Homo sapiens Probable G-protein coupled receptor 162 (GPR162) [Q16538]

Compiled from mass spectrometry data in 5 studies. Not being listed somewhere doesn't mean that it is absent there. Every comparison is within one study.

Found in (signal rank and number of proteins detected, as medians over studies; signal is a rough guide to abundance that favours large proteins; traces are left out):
• colon goblet cells; no. 2700 of 6800 (1 study)
• colon organoids; no. 4100 of 7500 (1 study)
• LS1034 cells; no. 4200 of 7900 (1 study)
• prefrontal cortex; no. 5500 of 8500 (1 study)

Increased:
• human ASC/TERT1 adipose-derived mesenchymal stem cells carrying an empty vector; osteogenic induction for 14 days vs growth medium (day 0), mock control cells: quantified only in mock day 14 (n=3)

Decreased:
• human H9 embryonic stem cell-derived induced neurons at day 20 of differentiation; ATG12 knockout vs wild type: 1.3-fold (n=4)